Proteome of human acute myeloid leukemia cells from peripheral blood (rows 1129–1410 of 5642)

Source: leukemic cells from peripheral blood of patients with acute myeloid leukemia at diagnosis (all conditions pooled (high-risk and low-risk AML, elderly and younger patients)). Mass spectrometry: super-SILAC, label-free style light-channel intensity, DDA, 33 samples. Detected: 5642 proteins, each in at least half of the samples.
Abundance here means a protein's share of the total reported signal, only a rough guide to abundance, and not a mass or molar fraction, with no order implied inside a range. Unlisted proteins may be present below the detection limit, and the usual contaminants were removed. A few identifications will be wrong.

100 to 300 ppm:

| Gene | Name |
| --- | --- |
| ABCF1 | ATP-binding cassette sub-family F member 1 |
| ACAT2 | Acetyl-CoA acetyltransferase, cytosolic |
| ADD1 | Alpha-adducin |
| ALDH6A1 | Methylmalonate-semialdehyde/malonate-semialdehyde dehydrogenase [acylating], mitochondrial |
| ARHGAP25 | Rho GTPase-activating protein 25 |
| ATP6V0D1 | V-type proton ATPase subunit d 1 |
| BAZ1B | Tyrosine-protein kinase BAZ1B |
| BIN2 | Bridging integrator 2 |
| BLVRA | Biliverdin reductase A |
| BST1 | ADP-ribosyl cyclase/cyclic ADP-ribose hydrolase 2 |
| CBX1 | Chromobox protein homolog 1 |
| CDV3 | Protein CDV3 homolog |
| COPG2 | Coatomer subunit gamma-2 |
| CPOX | Oxygen-dependent coproporphyrinogen-III oxidase, mitochondrial |
| CPSF1 | Cleavage and polyadenylation specificity factor subunit 1 |
| CPSF7 | Cleavage and polyadenylation specificity factor subunit 7 |
| CRYZ | Quinone oxidoreductase |
| CSRP1 | Cysteine and glycine-rich protein 1 |
| CYB5B | Cytochrome b5 type B |
| DDX18 | ATP-dependent RNA helicase DDX18 |
| DNMT1 | DNA (cytosine-5)-methyltransferase 1 |
| EIF1AX | Eukaryotic translation initiation factor 1A, X-chromosomal |
| EIF2S2 | Eukaryotic translation initiation factor 2 subunit 2 |
| EIF3G | Eukaryotic translation initiation factor 3 subunit G |
| EIF5 | Eukaryotic translation initiation factor 5 |
| ERMP1 | Endoplasmic reticulum metallopeptidase 1 |
| ETF1 | Eukaryotic peptide chain release factor subunit 1 |
| FAH | Fumarylacetoacetase |
| FAM120A | Constitutive coactivator of PPAR-gamma-like protein 1 |
| FGG | Fibrinogen gamma chain |
| FOXK1 | Forkhead box protein K1 |
| HARS1 | Histidine--tRNA ligase, cytoplasmic |
| HEATR1 | HEAT repeat-containing protein 1 |
| HK3 | Hexokinase-3 |
| HSP90AB2P | Putative heat shock protein HSP 90-beta 2 |
| HSPB1 | Heat shock protein beta-1 |
| ICAM3 | Intercellular adhesion molecule 3 |
| IDH3B | Isocitrate dehydrogenase [NAD] subunit beta, mitochondrial |
| IGF2BP2 | Insulin-like growth factor 2 mRNA-binding protein 2 |
| LGALS9 | Galectin-9 |
| LIG3 | DNA ligase 3 |
| LRRC47 | Leucine-rich repeat-containing protein 47 |
| M6PR | Cation-dependent mannose-6-phosphate receptor |
| MARS1 | Methionine--tRNA ligase, cytoplasmic |
| MRE11 | Double-strand break repair protein MRE11 |
| NIT2 | Omega-amidase NIT2 |
| NOP2 | 28S rRNA (cytosine(4447)-C(5))-methyltransferase |
| NUDC | Nuclear migration protein nudC |
| PFAS | Phosphoribosylformylglycinamidine synthase |
| PHGDH | D-3-phosphoglycerate dehydrogenase |
| POLD4 | DNA polymerase delta subunit 4 |
| POLR2A | DNA-directed RNA polymerase II subunit RPB1 |
| PTPA | Serine/threonine-protein phosphatase 2A activator |
| RPRD1B | Regulation of nuclear pre-mRNA domain-containing protein 1B |
| RPS29 | Small ribosomal subunit protein uS14 |
| SAMM50 | Sorting and assembly machinery component 50 homolog |
| SAR1A | Small COPII coat GTPase SAR1A |
| SART1 | U4/U6.U5 tri-snRNP-associated protein 1 |
| SF3B6 | Splicing factor 3B subunit 6 |
| SMARCC1 | SWI/SNF complex subunit SMARCC1 |
| SON | Protein SON |
| SRSF11 | Serine/arginine-rich splicing factor 11 |
| STAT5A | Signal transducer and activator of transcription 5A |
| STIM1 | Stromal interaction molecule 1 |
| STK26 | Serine/threonine-protein kinase 26 |
| SUPT6H | Transcription elongation factor SPT6 |
| TKFC | Triokinase/FMN cyclase |
| TM9SF3 | Transmembrane 9 superfamily member 3 |
| TOMM22 | Mitochondrial import receptor subunit TOM22 homolog |
| UFL1 | E3 UFM1-protein ligase 1 |
| USP39 | Ubiquitin carboxyl-terminal hydrolase 39 |
| WDR5 | WD repeat-containing protein 5 |
| XPO7 | Exportin-7 |
| ZMPSTE24 | CAAX prenyl protease 1 homolog |
| ZNF207 | BUB3-interacting and GLEBS motif-containing protein ZNF207 |
| ZNF512 | Zinc finger protein 512 |

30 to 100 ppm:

| Symbol | Description |
| --- | --- |
| ACAA1 | 3-ketoacyl-CoA thiolase, peroxisomal |
| ACOT1 | Acyl-coenzyme A thioesterase 1 |
| ACSL3 | Fatty acid CoA ligase Acsl3 |
| ADA | Adenosine deaminase |
| ADGRE5 | Adhesion G protein-coupled receptor E5 |
| ADK | Adenosine kinase |
| ADPGK | ADP-dependent glucokinase |
| AGK | Acylglycerol kinase, mitochondrial |
| AIMP1 | Aminoacyl tRNA synthase complex-interacting multifunctional protein 1 |
| ALDH18A1 | Delta-1-pyrroline-5-carboxylate synthase |
| ALDH4A1 | Delta-1-pyrroline-5-carboxylate dehydrogenase, mitochondrial |
| AP1G1 | AP-1 complex subunit gamma-1 |
| AP1M1 | AP-1 complex subunit mu-1 |
| AP3B1 | AP-3 complex subunit beta-1 |
| AP3D1 | AP-3 complex subunit delta-1 |
| AQR | RNA helicase aquarius |
| ARF4 | ADP-ribosylation factor 4 |
| ARID1A | AT-rich interactive domain-containing protein 1A |
| ARRB1 | Beta-arrestin-1 |
| ATP13A1 | Endoplasmic reticulum transmembrane helix translocase |
| ATP6V1E1 | V-type proton ATPase subunit E 1 |
| BACC1 | BPTF-associated chromatin complex component 1 |
| BCL2L13 | Bcl-2-like protein 13 |
| BSG | Basigin |
| BZW1 | eIF5-mimic protein 2 |
| CAB39 | Calcium-binding protein 39 |
| CASP1 | Caspase-1 |
| CAST | Calpastatin |
| CD14 | Monocyte differentiation antigen CD14 |
| CD47 | Leukocyte surface antigen CD47 |
| CHORDC1 | Cysteine and histidine-rich domain-containing protein 1 |
| COPS2 | COP9 signalosome complex subunit 2 |
| COPZ1 | Coatomer subunit zeta-1 |
| CPSF2 | Cleavage and polyadenylation specificity factor subunit 2 |
| CPSF3 | Cleavage and polyadenylation specificity factor subunit 3 |
| CRKL | Crk-like protein |
| CSNK2B | Casein kinase II subunit beta |
| CTCF | Transcriptional repressor CTCF |
| CYFIP2 | Cytoplasmic FMR1-interacting protein 2 |
| DBI | Acyl-CoA-binding protein |
| DCXR | L-xylulose reductase |
| DDT/DDTL | D-dopachrome decarboxylase |
| DENND5A | DENN domain-containing protein 5A |
| DIS3 | Exosome complex exonuclease RRP44 |
| DNAJA1 | DnaJ homolog subfamily A member 1 |
| DNAJB11 | DnaJ homolog subfamily B member 11 |
| DNAJC9 | DnaJ homolog subfamily C member 9 |
| DPF2 | Zinc finger protein ubi-d4 |
| DRG1 | Developmentally-regulated GTP-binding protein 1 |
| DUT | Deoxyuridine 5'-triphosphate nucleotidohydrolase, mitochondrial |
| DYNLL1 | Dynein light chain 1, cytoplasmic |
| EEA1 | Early endosome antigen 1 |
| EIF3J | Eukaryotic translation initiation factor 3 subunit J |
| EIF4E | Eukaryotic translation initiation factor 4E |
| EIF4G2 | Eukaryotic translation initiation factor 4 gamma 2 |
| EIF4H | Eukaryotic translation initiation factor 4H |
| EIF5B | Eukaryotic translation initiation factor 5B |
| ERGIC1 | Endoplasmic reticulum-Golgi intermediate compartment protein 1 |
| FCN1 | Ficolin-1 |
| FIP1L1 | Pre-mRNA 3'-end-processing factor FIP1 |
| FXR1 | RNA-binding protein FXR1 |
| GCDH | Glutaryl-CoA dehydrogenase, mitochondrial |
| GDI1 | Rab GDP dissociation inhibitor alpha |
| GLIPR2 | Golgi-associated plant pathogenesis-related protein 1 |
| GLS | Glutaminase kidney isoform, mitochondrial |
| GLYR1 | Cytokine-like nuclear factor N-PAC |
| GNAI3 | Guanine nucleotide-binding protein G(i) subunit alpha-3 |
| GRPEL1 | GrpE protein homolog 1, mitochondrial |
| GTPBP4 | GTP-binding protein 4 |
| HACD3 | Very-long-chain (3R)-3-hydroxyacyl-CoA dehydratase 3 |
| HDGFL2 | Hepatoma-derived growth factor-related protein 2 |
| HIBCH | 3-hydroxyisobutyryl-CoA hydrolase, mitochondrial |
| HINT2 | Adenosine 5'-monophosphoramidase HINT2 |
| HMGB3 | High mobility group protein B3 |
| HMGCL | Hydroxymethylglutaryl-CoA lyase, mitochondrial |
| HMOX2 | Heme oxygenase 2 |
| HSDL2 | Hydroxysteroid dehydrogenase-like protein 2 |
| IDH3G | Isocitrate dehydrogenase [NAD] subunit gamma, mitochondrial |
| IK | Protein Red |
| ILK | Scaffold protein ILK |
| IRF2BP2 | Interferon regulatory factor 2-binding protein 2 |
| ITGA2B | Integrin alpha-IIb |
| ITGB3 | Integrin beta-3 |
| ITPR1 | Inositol 1,4,5-trisphosphate-gated calcium channel ITPR1 |
| LARP1 | La-related protein 1 |
| LIMS1 | LIM and senescent cell antigen-like-containing domain protein 1 |
| LPCAT2 | Lysophosphatidylcholine acyltransferase 2 |
| LSM3 | U6 snRNA-associated Sm-like protein LSm3 |
| LSM4 | U6 snRNA-associated Sm-like protein LSm4 |
| MAP4 | Microtubule-associated protein 4 |
| MAPRE2 | Microtubule-associated protein RP/EB family member 2 |
| MAT2B | Methionine adenosyltransferase 2 subunit beta |
| MCCC1 | Methylcrotonoyl-CoA carboxylase subunit alpha, mitochondrial |
| MCCC2 | Methylcrotonoyl-CoA carboxylase beta chain, mitochondrial |
| MECP2 | Methyl-CpG-binding protein 2 |
| MESD | LRP chaperone MESD |
| MPDU1 | Mannose-P-dolichol utilization defect 1 protein |
| MPST | 3-mercaptopyruvate sulfurtransferase |
| MRPL12 | Large ribosomal subunit protein bL12m |
| MSH2 | DNA mismatch repair protein Msh2 |
| MT-ATP6 | ATP synthase F(0) complex subunit a |
| MTAP | S-methyl-5'-thioadenosine phosphorylase |
| MYADM | Myeloid-associated differentiation marker |
| MYCBP | c-Myc-binding protein |
| NAA15 | N-alpha-acetyltransferase 15, NatA auxiliary subunit |
| NCF4 | Neutrophil cytosol factor 4 |
| NCKAP1L | Nck-associated protein 1-like |
| NCLN | BOS complex subunit NCLN |
| NDUFA13 | NADH dehydrogenase [ubiquinone] 1 alpha subcomplex subunit 13 |
| NDUFA5 | NADH dehydrogenase [ubiquinone] 1 alpha subcomplex subunit 5 |
| NDUFA8 | NADH dehydrogenase [ubiquinone] 1 alpha subcomplex subunit 8 |
| NDUFAB1 | Acyl carrier protein, mitochondrial |
| NDUFS2 | NADH dehydrogenase [ubiquinone] iron-sulfur protein 2, mitochondrial |
| NIPSNAP2 | Protein NipSnap homolog 2 |
| NOLC1 | Nucleolar and coiled-body phosphoprotein 1 |
| NSFL1C | NSFL1 cofactor p47 |
| NUP107 | Nuclear pore complex protein Nup107 |
| NUP50 | Nuclear pore complex protein Nup50 |
| NUP62 | Nuclear pore glycoprotein p62 |
| OSBPL8 | Oxysterol-binding protein-related protein 8 |
| OSTC | Oligosaccharyltransferase complex subunit OSTC |
| OXCT1 | Succinyl-CoA:3-ketoacid coenzyme A transferase 1, mitochondrial |
| PACSIN2 | Protein kinase C and casein kinase substrate in neurons protein 2 |
| PBXIP1 | Pre-B-cell leukemia transcription factor-interacting protein 1 |
| PCK2 | Phosphoenolpyruvate carboxykinase [GTP], mitochondrial |
| PHYKPL | 5-phosphohydroxy-L-lysine phospho-lyase |
| PLCG2 | 1-phosphatidylinositol 4,5-bisphosphate phosphodiesterase gamma-2 |
| PMPCA | Mitochondrial-processing peptidase subunit alpha |
| POLDIP3 | Polymerase delta-interacting protein 3 |
| PPP1R7 | Protein phosphatase 1 regulatory subunit 7 |
| PPP6C | Serine/threonine-protein phosphatase 6 catalytic subunit |
| PREB | Guanine nucleotide-exchange factor SEC12 |
| PRKACB | cAMP-dependent protein kinase catalytic subunit beta |
| PRKAR2A | cAMP-dependent protein kinase type II-alpha regulatory subunit |
| PRMT5 | Protein arginine N-methyltransferase 5 |
| PRP4K | Serine/threonine-protein kinase PRP4 homolog |
| PRSS57 | Serine protease 57 |
| PSMB10 | Proteasome subunit beta type-10 |
| PSMB4 | Proteasome subunit beta type-4 |
| PSMB9 | Proteasome subunit beta type-9 |
| PSMD5 | 26S proteasome non-ATPase regulatory subunit 5 |
| PSMD8 | 26S proteasome non-ATPase regulatory subunit 8 |
| PTBP3 | Polypyrimidine tract-binding protein 3 |
| PYGB | Glycogen phosphorylase, brain form |
| RAB8A | Ras-related protein Rab-8A |
| RAC1 | Ras-related C3 botulinum toxin substrate 1 |
| RAE1 | mRNA export factor RAE1 |
| RANBP1 | Ran-specific GTPase-activating protein |
| RBM4 | RNA-binding protein 4 |
| RNPS1 | RNA-binding protein with serine-rich domain 1 |
| RPS6KA3 | Ribosomal protein S6 kinase alpha-3 |
| RRP12 | RRP12-like protein |
| S100P | Protein S100-P |
| SCAMP2 | Secretory carrier-associated membrane protein 2 |
| SCFD1 | Sec1 family domain-containing protein 1 |
| SEC11A | Signal peptidase complex catalytic subunit SEC11A |
| SEC23A | Protein transport protein Sec23A |
| SEC24C | Protein transport protein Sec24C |
| SEC63 | Translocation protein SEC63 homolog |
| SERPINB10 | Serpin B10 |
| SERPINB8 | Serpin B8 |
| SERPINH1 | Serpin H1 |
| SF3A2 | Splicing factor 3A subunit 2 |
| SIN3A | Paired amphipathic helix protein Sin3a |
| SKIC8 | Superkiller complex protein 8 |
| SMARCB1 | SWI/SNF-related matrix-associated actin-dependent regulator of chromatin subfamily B member 1 |
| SNRNP40 | U5 small nuclear ribonucleoprotein 40 kDa protein |
| SNX5 | Sorting nexin-5 |
| SNX6 | Sorting nexin-6 |
| SORD | Sorbitol dehydrogenase |
| SPCS2 | Signal peptidase complex subunit 2 |
| SPTLC1 | Serine palmitoyltransferase 1 |
| SRM | Spermidine synthase |
| SRPRA | Signal recognition particle receptor subunit alpha |
| SRSF10 | Serine/arginine-rich splicing factor 10 |
| STK4 | Serine/threonine-protein kinase 4 |
| SUB1 | Activated RNA polymerase II transcriptional coactivator p15 |
| SUGT1 | Protein SGT1 homolog |
| SYMPK | Symplekin |
| TAP1 | Antigen peptide transporter 1 |
| TAPBP | Tapasin |
| TBL1XR1 | F-box-like/WD repeat-containing protein TBL1XR1 |
| TCOF1 | Treacle protein |
| TES | Testin |
| THYN1 | Thymocyte nuclear protein 1 |
| TIMM13 | Mitochondrial import inner membrane translocase subunit Tim13 |
| TIMM44 | Mitochondrial import inner membrane translocase subunit TIM44 |
| TM9SF2 | Transmembrane 9 superfamily member 2 |
| TMEM109 | Voltage-gated monoatomic cation channel TMEM109 |
| TOMM40 | Mitochondrial import receptor subunit TOM40 homolog |
| TPD52L2 | Tumor protein D54 |
| TRMT6 | tRNA (adenine(58)-N(1))-methyltransferase non-catalytic subunit TRM6 |
| TST | Thiosulfate sulfurtransferase |
| TTN | Titin |
| TUBA1A | Tubulin alpha-1A chain |
| TUBA1C | Tubulin alpha-1C chain |
| UBA3 | NEDD8-activating enzyme E1 catalytic subunit |
| UBA6 | Ubiquitin-like modifier-activating enzyme 6 |
| UBE2D3/UBE2D2 | Ubiquitin-conjugating enzyme E2 D3 |
| UBQLN1 | Ubiquilin-1 |
| UQCRQ | Cytochrome b-c1 complex subunit 8 |
| USP15 | Ubiquitin carboxyl-terminal hydrolase 15 |
| VPS26A | Vacuolar protein sorting-associated protein 26A |
| WASHC5 | WASH complex subunit 5 |
| YLPM1 | YLP motif-containing protein 1 |
| ZFR | Zinc finger RNA-binding protein |